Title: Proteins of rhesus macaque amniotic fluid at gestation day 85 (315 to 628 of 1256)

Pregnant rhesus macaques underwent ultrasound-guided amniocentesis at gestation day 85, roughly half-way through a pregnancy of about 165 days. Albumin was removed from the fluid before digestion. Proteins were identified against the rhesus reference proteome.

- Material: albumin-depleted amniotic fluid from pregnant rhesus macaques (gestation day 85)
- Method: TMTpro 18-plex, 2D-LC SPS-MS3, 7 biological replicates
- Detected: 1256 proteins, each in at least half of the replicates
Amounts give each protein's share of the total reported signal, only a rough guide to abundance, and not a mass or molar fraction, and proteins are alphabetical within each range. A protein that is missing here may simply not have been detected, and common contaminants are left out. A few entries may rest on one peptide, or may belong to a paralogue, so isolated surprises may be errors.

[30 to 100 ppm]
symbol,protein id,protein
A0A0B4J1D2,A0A0B4J1D2,Ig-like domain-containing protein
A0A1D5Q4U0,A0A1D5Q4U0,Ig-like domain-containing protein
A0A1D5QNI2,A0A1D5QNI2,Ig-like domain-containing protein
A0A1D5R185,A0A1D5R185,Ig-like domain-containing protein
A0A5F7ZCL0,A0A5F7ZCL0,Ig-like domain-containing protein
A0A5F7ZGG3,A0A5F7ZGG3,Ig-like domain-containing protein
A0A5F7ZIK9,A0A5F7ZIK9,Ig-like domain-containing protein
A0A5F7ZWI2,A0A5F7ZWI2,Ig-like domain-containing protein
A0A5F7ZWL0,A0A5F7ZWL0,Ig-like domain-containing protein
A0A5F8A2S3,A0A5F8A2S3,Uncharacterized protein
A0A5F8ABM3,A0A5F8ABM3,Ig-like domain-containing protein
A0A5F8AD47,A0A5F8AD47,Ig-like domain-containing protein
A0A5F8AL44,A0A5F8AL44,Ig-like domain-containing protein
A0A5F8AN16,A0A5F8AN16,Ig-like domain-containing protein
A0A5F8AUP2,A0A5F8AUP2,Ig-like domain-containing protein
ACE,A0A1D5R9B8,Angiotensin-converting enzyme
ADAM12,F6YJ38,ADAM metallopeptidase domain 12
ADAMTS5,F6Z3S6,ADAM metallopeptidase with thrombospondin type 1 motif 5
ADGRG6,F6ZMR4,Adhesion G protein-coupled receptor G6
AGRN,A0A1D5QLN8,Agrin
ANGPTL2,A0A1D5Q9C0,Angiopoietin like 2
ANXA3,F6Z8Y2,Annexin
AXL,A0A1D5Q330,Receptor protein-tyrosine kinase
B3GNT7,F7HQE6,Hexosyltransferase
B4GALT1,F6WPI5,"Beta-1,4-galactosyltransferase"
BGN,F7ESZ3,Biglycan
BLOC1S5,A0A5F7ZE51,Protein disulfide-isomerase
BMP1,F7HAA9,Metalloendopeptidase
BPIFA1,F7EW69,BPI fold-containing family A member 1
C1QC,F7HEL0,Complement C1q C chain
C1RL,H9EXP2,Complement C1r subcomponent like
CALU,F6ZZ73,Calumenin
CANT1,A0A5F8ACC7,Calcium activated nucleotidase 1
CAP1,F7FR05,Adenylyl cyclase-associated protein
CAPG,A0A5F7ZRF2,Macrophage-capping protein
CAST,F6WXA7,Calpastatin
CAT,A0A1D5R8V9,Catalase
CCN3,F6WCM6,Cellular communication network factor 3
CD248,F6XNG5,CD248 molecule
CDH1,F7H4U0,Cadherin-1
CDH15,F7HB21,Cadherin 15
CDHR2,A0A5F8ABV0,Cadherin related family member 2
CFL1,A0A1D5RAM4,Cofilin-1
CHIT1,F7E1Y2,Chitinase
CHRDL2,F7A121,Chordin like 2
CLIC1,H9EMZ8,Chloride intracellular channel protein
CLTC,F7B8E8,Clathrin heavy chain
COLEC10,F6X2E0,Collectin subfamily member 10
COMP,F7H6X3,Cartilage oligomeric matrix protein
CPA1,F6YU14,Carboxypeptidase A1
CPA4,A0A1D5QEF9,Carboxypeptidase A4
CPN2,F7B749,Carboxypeptidase N subunit 2
CTHRC1,F6SV88,Collagen triple helix repeat containing 1
CTSC,F7H3F1,Dipeptidyl peptidase 1
CUTA,F6TPP3,CutA divalent cation tolerance homolog
DEFB1,O18794,Beta-defensin 1
DPP4,F6VRB0,Dipeptidyl peptidase 4
DPT,G7MF99,Dermatopontin
DSC2,A0A5F8AIA6,Desmocollin 2
DSG2,F7GWF5,Desmoglein 2
DSP,F6WDG6,Desmoplakin
DYNLL1,H9H2R0,Dynein light chain
ECRG4,G7NAV0,Augurin
EEF1A1,F7AW94,Elongation factor 1-alpha
EEF1G,F7HML3,Elongation factor 1-gamma
EFNB1,G7NRT3,Ephrin-B1
ERVMER34-1,F7HQY4,"Endogenous retrovirus group MER34 member 1, envelope"
F10,F7HM21,Coagulation factor X
F11R,F6WSS8,Junctional adhesion molecule A
F13A1,F7D3L5,Coagulation factor XIII A chain
F13B,F6XAB8,Coagulation factor XIII B chain
F7A308,F7A308,IGv domain-containing protein
F7HB63,F7HB63,SRCR domain-containing protein
F9,F7G6J5,Coagulation factor IX
FGFR1,F7A4U3,Fibroblast growth factor receptor
FMOD,F7FA56,Fibromodulin
FOLR1,F7BP60,Folate receptor alpha
FREM2,F7HN19,FRAS1 related extracellular matrix 2
FRZB,F7BWZ1,Secreted frizzled-related protein 3
FST,F7AVH0,Follistatin
GALNT1,A0A1D5QKP2,Polypeptide N-acetylgalactosaminyltransferase
GALNT2,A0A1D5RIQ7,Polypeptide N-acetylgalactosaminyltransferase
GALNT7,A0A1D5R2F9,Polypeptide N-acetylgalactosaminyltransferase
GAS6,A0A5F8AP62,Growth arrest specific 6
GBA,I2CYJ8,Glucosylceramidase
GBP6,F6TR70,Guanylate binding protein family member 6
GDF15,A0A5F7ZP77,Growth differentiation factor 15
GDI2,H9ELY9,Rab GDP dissociation inhibitor
GGH,F7E4X1,Folate gamma-glutamyl hydrolase
GH2,A0A5K1VBL2,Growth hormone variant
GLOD4,F6VS00,Glyoxalase domain containing 4
GOLM1,F7FX41,Golgi membrane protein 1
GP2,F7FQD6,Glycoprotein 2
GPLD1,F7H5Q6,Phosphatidylinositol-glycan-specific phospholipase D
GPX3,A0A1D5QUU6,Glutathione peroxidase
HBB,P02026,Hemoglobin subunit beta
HBG,P68077,Hemoglobin subunit gamma
HEXA,F7GQ07,Beta-hexosaminidase
HIPK1,F7H7R1,Homeodomain interacting protein kinase 1
HMCN1,F7BH35,Hemicentin 1
HSP90B1,I0FUR4,Endoplasmin
HSPB1,F6XTF7,Heat shock protein beta-1
HTRA1,H9FX91,HtrA serine peptidase 1
IDH1,F7GN57,Isocitrate dehydrogenase
IDS,H9FTX2,Iduronate 2-sulfatase
IFITM10,A0A5F7ZK31,Cathepsin D
IGHV3-72,A0A5F7ZK07,Ig-like domain-containing protein
IGKV4-1,F7HU19,Immunoglobulin kappa variable 4-1
IGLV11-55,A0A5F7ZC88,Immunoglobulin lambda variable 11-55 (non-functional)
IGLV9-49,A0A5F7ZP38,Immunoglobulin lambda variable 9-49
IL1RL1,F7H8G1,Interleukin 1 receptor like 1
IL6ST,F7FXB6,Interleukin 6 cytokine family signal transducer
IQGAP1,F7H0Q8,IQ motif containing GTPase activating protein 1
ISLR,A0A5F8AG47,Immunoglobulin superfamily containing leucine rich repeat
LAMA4,A0A5F8AN71,Laminin subunit alpha 4
LAMB3,A0A1D5QHV8,Laminin subunit beta 3
LAMC2,A0A5F8ARX2,Laminin subunit gamma 2
LCN15,F6QQQ8,Lipocalin 15
LDHA,F6R1N2,L-lactate dehydrogenase
LEPR,Q9MYL0,Leptin receptor
LGALS3,G7MXY8,Galectin
LIPF,F7FHQ4,Lipase
LMNA,F6W890,Lamin A/C
LOC114669773,F7H0E4,Alpha-amylase
LOC694628,F6YNN1,Annexin
LOC711820,A0A1D5RHN2,Amine oxidase
LOX,A0A5F8A8E7,Lysyl oxidase homolog
LPO,F7BAC5,Lactoperoxidase
LRP1,A0A1D5R0B2,LDL receptor related protein 1
LTA4H,I0FLC3,Leukotriene A(4) hydrolase
LTBP4,F7H9U3,Latent transforming growth factor beta binding protein 4
LTF,A0A5F7ZSH4,Lactotransferrin
MAN2A1,F7EHM7,Alpha-mannosidase
MAN2B2,F7GM36,Alpha-mannosidase
MATN2,A0A5F8A1W9,Matrilin 2
MCAM,A0A1D5Q716,Melanoma cell adhesion molecule
MDH1,A0A1D5R251,Malate dehydrogenase
MGAT5,G7NB12,"Alpha-1,6-mannosyl-glycoprotein 6-beta-N-acetylglucosaminyltransferase"
MME,F7H3Y6,Neprilysin
MRC1,A0A5F7ZG21,Mannose receptor C-type 1
MSN,A0A5F8A0A5,Moesin
MST1,A0A5F7ZVA6,Macrophage stimulating 1
MUC13,F7ASY4,"Mucin 13, cell surface associated"
MXRA8,A0A5F7ZNC4,Matrix remodeling-associated protein 8
MYDGF,F6YHX2,Myeloid derived growth factor
MYH9,A0A1D5R5P8,Myosin heavy chain 9
NAGLU,A0A5F8AMJ9,N-acetyl-alpha-glucosaminidase
NECTIN2,I0FI24,Nectin cell adhesion molecule 2
NGFR,F7GQ23,Nerve growth factor receptor
NRP1,F7HHM6,Neuropilin
NRP2,F7G9W1,Neuropilin
NUCB2,H9EMB8,Nucleobindin-2
OLFML2B,F6V8S1,Olfactomedin like 2B
PAM,I0FS58,Peptidyl-glycine alpha-amidating monooxygenase isoform a preproprotein
PAPPA,F6ZUN7,Pappalysin 1
PAPPA2,F7EAV1,Pappalysin 2
PARK7,H9FPH1,Protein deglycase
PCOLCE2,F6WTG2,Procollagen C-endopeptidase enhancer 2
PDCD6IP,H9Z3W8,Programmed cell death 6 interacting protein
PDIA3,F6W4X0,Protein disulfide-isomerase
PDIA6,F6T4D4,Protein disulfide-isomerase A6
PEBP1,A0A1D5QFC1,Phosphatidylethanolamine-binding protein 1
PEPD,A0A1D5RII3,Peptidase D
PGD,F7GIV7,"6-phosphogluconate dehydrogenase, decarboxylating"
PI15,F7GZU6,Peptidase inhibitor 15
PLOD2,A0A5F7ZAS3,"Procollagen-lysine,2-oxoglutarate 5-dioxygenase 2"
PLS3,F7GYM9,Plastin 3
PPIC,F7BC33,Peptidyl-prolyl cis-trans isomerase
PRNP,P67997,Major prion protein
PSCA,F7A4I1,Prostate stem cell antigen
RCN1,A0A5F7ZW62,Reticulocalbin 1
RNASE6,O46533,Ribonuclease K6
RNASET2,F7ASF6,Ribonuclease T2
S100A6,F7DI51,Protein S100
S100A8,F6QJD8,Protein S100
S100A9,F7F8G8,Protein S100
SAA4,F6V9Q5,Serum amyloid A protein
SCGB3A1,F6YJG8,Secretoglobin family 3A member 1
SDC4,I0FGX1,Syndecan
SEMA4B,F7HP57,Semaphorin 4B
SERPINB6,H9H396,Serpin family B member 6
SFN,G7MHX1,14-3-3 protein sigma
SI,F7BNF1,Sucrase-isomaltase
SLC3A2,F6W941,4F2 cell-surface antigen heavy chain isoform c
SPARCL1,F6R2E7,SPARC-like protein 1
SPINK1,F7HE31,Serine peptidase inhibitor Kazal type 1
SPON2,I2CY67,Spondin-2
SPTAN1,A0A5K1TXE9,"Spectrin alpha chain, brain isoform 2"
STC1,A0A5F8ALF6,Stanniocalcin 1
SULF2,A0A5F8A4A6,Extracellular sulfatase
TFF2,A0A5F7ZC53,Trefoil factor 2
TFPI,Q28864,Tissue factor pathway inhibitor
TFRC,F6UX47,Transferrin receptor protein 1
THBS2,A0A5F8A6G6,Thrombospondin 2
THBS3,F6TTV4,Thrombospondin 3
TPI1,P15426,Triosephosphate isomerase
UMOD,F7E1R3,Uromodulin
VASN,A0A1D5RL79,Vasorin
VCP,A0A5K1V3J7,Transitional endoplasmic reticulum ATPase
VIM,G7N1N6,Vimentin
VSIG4,A0A5F8ACF7,V-set and immunoglobulin domain containing 4
VWF,A0A1D5R0L5,von Willebrand factor
YWHAG,F6XLR8,14-3-3 protein gamma

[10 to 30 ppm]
gene name,accession,protein name
A0A1D5Q6P8,A0A1D5Q6P8,Ig-like domain-containing protein
A0A5F8A387,A0A5F8A387,Ig-like domain-containing protein
A0A5F8A587,A0A5F8A587,Ig-like domain-containing protein
A0A5F8AK35,A0A5F8AK35,Ig-like domain-containing protein
ADAMTSL4,F7BLA5,ADAMTS like 4
AHCY,H9ES33,Adenosylhomocysteinase
ALCAM,F7E9U2,CD166 antigen
BASP1,H9ERL9,Brain abundant membrane attached signal protein 1
BLMH,H9ER37,Bleomycin hydrolase
BLVRB,G7NLH4,Biliverdin reductase B
BPIFB2,A0A5F7Z812,BPI fold containing family B member 2
BPIFB4,F6PLQ5,BPI fold containing family B member 4
CA1,P00916,Carbonic anhydrase 1
CAPN1,H9G0C4,Calpain-1 catalytic subunit
CAPN2,H9EQA5,Calpain-2 catalytic subunit
CAPNS1,F6X9V6,Calpain small subunit 1
CAPZB,F7F3N6,F-actin-capping protein subunit beta
CD36,Q6J512,Platelet glycoprotein 4
CD5L,A0A5F8AC66,CD5 molecule like
CD93,F7C9U4,CD93 molecule
CDH6,G7MUQ7,Cadherin 6
CEL,A0A5F8A2H1,Carboxyl ester lipase
CFHR5,F6XAC5,Complement factor H related 5
CFP,F7CGG5,Complement factor properdin
CHRD,F6QC94,Chordin
CHRDL1,F6W0P3,Chordin like 1
CHST3,A0A5F8A4B0,Sulfotransferase
CLIC4,F6PP70,Chloride intracellular channel protein
CLMP,F7CPZ9,CXADR like membrane protein
CNTN1,G7N6Q4,Contactin 1
COL11A1,F6Z5V7,Collagen alpha-1(XI) chain isoform A preproprotein
CPM,G7N7L7,Carboxypeptidase M
CSF1R,A0A1D5QZE0,Receptor protein-tyrosine kinase
CST5,A0A5F7ZVV0,Cystatin D
DBI,A0A1D5QGH2,"Diazepam binding inhibitor, acyl-CoA binding protein"
DPP3,G7NC55,Dipeptidyl peptidase 3
DSG3,F7GWF7,Desmoglein 3
EFEMP2,F6QSF0,EGF containing fibulin extracellular matrix protein 2
EFHD2,F6UUX9,EF-hand domain family member D2
EFNA1,A0A5F8AJF3,Ephrin A1
EFNB2,F7HHG1,Ephrin B2
EGFR,P55245,Epidermal growth factor receptor
ENO1,A0A5F7ZL29,Phosphopyruvate hydratase
ENPEP,F7GTW9,Aminopeptidase
EPHB4,F7E595,Receptor protein-tyrosine kinase
EVPL,F7GGR8,Envoplakin
EXT1,F7F8Y3,Exostosin-1
EXTL2,A0A5F8AMM9,Exostosin like glycosyltransferase 2
FABP1,A0A5F7ZVY0,"Fatty acid-binding protein, liver"
FBLN5,F6V301,Fibulin-5
FCGR3A,A3RFZ7,Low affinity immunoglobulin gamma Fc region receptor III-A
FGL2,A0A5F7ZNQ6,Fibrinogen like 2
FLNC,F7GZ13,Filamin C
FUCA2,A0A5F8AA32,Alpha-L-fucosidase
GALNT6,F7FDF4,Polypeptide N-acetylgalactosaminyltransferase
GAS1,A0A5F8A8Y5,Growth arrest specific 1
GLRX,F7GJV9,Glutaredoxin
GNPTG,A0A5F7ZNW0,N-acetylglucosamine-1-phosphate transferase subunit gamma
GSTA3,A0A5F7ZHA2,Glutathione S-transferase
H9H2S9,H9H2S9,Ig-like domain-containing protein
HEG1,F6RHB7,Heart development protein with EGF like domains 1
HPRT1,H9EQK3,Hypoxanthine phosphoribosyltransferase
IGHV7-81,A0A5F7ZLX2,Immunoglobulin heavy variable 7-81 (non-functional)
IGKV1-5,A0A5F8A1D9,Ig-like domain-containing protein
INHBA,G7MLF8,Inhibin beta A chain
IST1,F6YAS0,IST1 homolog
ITGB1,F7EUQ4,Integrin beta
KLK6,I2CYD9,Kallikrein related peptidase 6
LMNB1,I2CV36,Lamin B1
LOC720791,F7CA88,Ribonuclease inhibitor
LOXL1,F6Q5T0,Lysyl oxidase homolog
LOXL2,F6W166,Lysyl oxidase homolog
LTBP2,F7DH92,Latent transforming growth factor beta binding protein 2
LYPD3,A0A5F8AD82,LY6/PLAUR domain containing 3
MMRN2,F7H4X6,Multimerin 2
MRC2,F6U941,Mannose receptor C type 2
MYH14,F7HPP8,Myosin heavy chain 14
MYL6,A0A1D5R0N5,Myosin light chain 6
NBL1,A0A5F8ADP5,CTCK domain-containing protein
NENF,F6UN10,Neudesin neurotrophic factor
PGLS,H9FSJ0,6-phosphogluconolactonase
PI3,A0A5F8AMF6,Peptidase inhibitor 3
PIK3IP1,F7CNM1,Phosphoinositide-3-kinase interacting protein 1
PLXDC2,F6SH47,Plexin domain containing 2
PRDX2,G7NLB5,Peroxiredoxin-2 isoform a
PRKCSH,F7C6C6,Glucosidase 2 subunit beta
PSMA7,H9FXA8,Proteasome subunit alpha type
PSME1,F7FF62,Proteasome activator complex subunit 1 isoform 1
RAD23B,H9YX93,UV excision repair protein RAD23
RECK,A0A5F7ZWK7,Reversion inducing cysteine rich protein with kazal motifs
S100A10,P62504,Protein S100-A10
S100A11,F7GN53,Protein S100
SCUBE2,A0A1D5REG4,"Signal peptide, CUB domain and EGF like domain containing 2"
SDCBP,A0A1D5RHP0,Syndecan binding protein
SERPINA10,F7F6Y0,Serpin family A member 10
SERPINB13,A0A1D5QF86,Serpin family B member 13
SERPINI1,F6V360,Neuroserpin
SH3BGRL,G7NS79,SH3 domain-binding glutamic acid-rich-like protein
SLPI,A0A5F7ZQ54,Secretory leukocyte peptidase inhibitor
SPTBN1,I0FIZ4,Spectrin beta chain
STC2,F6WDI3,Stanniocalcin 2
TAGLN2,F6RKI4,Transgelin
TGOLN2,A0A1D5QHS8,Trans-golgi network protein 2
TKT,I0FJ64,Transketolase
TMEM132A,A0A5F7ZR78,Transmembrane protein 132A
TPPP3,A0A5F8APG9,Tubulin polymerization-promoting protein family member 3
TPT1,A0A1D5R125,"Tumor protein, translationally-controlled 1"
UGP2,H9Z0R8,UTP--glucose-1-phosphate uridylyltransferase
VAT1,F6XLT9,Vesicle amine transport 1
WDR1,A0A1D5QSK0,WD repeat domain 1
YWHAB,A0A5F7ZPF0,Tyrosine 3-monooxygenase/tryptophan 5-monooxygenase activation protein beta